# F13E6.1 Uncharacterized protein F13E6.1, Caenorhabditis elegans [P55326]

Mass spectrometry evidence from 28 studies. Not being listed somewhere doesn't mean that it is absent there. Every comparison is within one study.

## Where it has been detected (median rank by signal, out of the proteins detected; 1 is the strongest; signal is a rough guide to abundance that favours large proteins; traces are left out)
* whole body — #810 of 5100 (7 studies, 500 to 2500)
* whole animal — #780 of 4300 (3 studies, 640 to 840)
* L4 larva — #750 of 3800 (2 studies, 740 to 760)
* whole organism — #770 of 3800 (7 studies, 330 to 1200)
* dauer larva — #760 of 3100 (1 study)
* embryo — #640 of 1900 (1 study)
* whole worm — #590 of 1400 (1 study)
* larva — #920 of 3300 (1 study)
* young adult — #1200 of 5200 (2 studies, 510 to 2000)
* adult worm — #840 of 2100 (1 study)
* intestine — #970 of 2100 (1 study)
* gravid adult — #1400 of 3400 (1 study)
* gonad — #1600 of 2500 (1 study)

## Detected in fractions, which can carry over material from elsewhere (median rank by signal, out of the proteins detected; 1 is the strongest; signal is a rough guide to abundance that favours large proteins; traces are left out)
* whole-animal lysate, soluble fraction — #540 of 4000 (1 study)
* whole-animal lysate, insoluble fraction — #660 of 2700 (1 study)
* L4 larva, mitochondria — #1100 of 5900 (1 study)

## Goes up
* single whole aged Caenorhabditis elegans worms; mobility class C vs mobility class A: 1.6-fold (n=10)
* single whole aged Caenorhabditis elegans worms; mobility class C vs mobility class B: 1.5-fold (n=10)
* whole adult C. elegans worms; day 5 vs day 1 of adulthood, wild type: 2.3-fold (n=4)
* whole adult C. elegans worms; daf-2(e1370) vs wild type, both at day 15 of adulthood: 1.6-fold (n=4)

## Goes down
* insoluble fraction of lysate from non-synchronized hsp-17 deletion Caenorhabditis elegans heated at 37 °C; added Sip1 vs no added chaperone: 2.9-fold (n=4)

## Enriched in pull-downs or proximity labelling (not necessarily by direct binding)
* streptavidin pull-downs from L4-stage Caenorhabditis elegans worms grown on OP50 with biotin at 25 C; MSTR-1::TurboID pull-down vs wild-type N2 (no TurboID): quantified only in MSTR-1 TurboID (n=3)
* streptavidin pull-downs from Caenorhabditis elegans worms; UFD-3 TurboID pull-down vs no TurboID control: 3-fold (n=3)
* antiserum co-immunoprecipitations from lysate of mixed-stage Caenorhabditis elegans worms; Sip1 pull-down vs pre-immune serum control, at 37 °C: quantified only in Sip1 37 °C (n=3)
* TurboID proximity-labelling pull-downs from adult Caenorhabditis elegans; TurboID::NPP-14 pull-down vs TurboID::PIE-1 3'UTR control: 9.1-fold (n=3)

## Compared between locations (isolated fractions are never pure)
* Caenorhabditis elegans; gonad vs intestine, single-worm tissue: 4.4-fold lower (n=6)
* Caenorhabditis elegans; gonad vs intestine, tissue pooled from five worms: 6-fold lower (n=4)

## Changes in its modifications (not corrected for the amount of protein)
* K17 ubiquitination (diGly remnant on lysine) (P55326): whole day-5 adult Caenorhabditis elegans worms; rpn-6 RNAi vs empty-vector RNAi: 2.1-fold lower (n=3)
* K70 ubiquitination (diGly remnant on lysine) (P55326): whole day-5 adult Caenorhabditis elegans worms; rpn-6 RNAi vs empty-vector RNAi: 3.4-fold lower (n=3)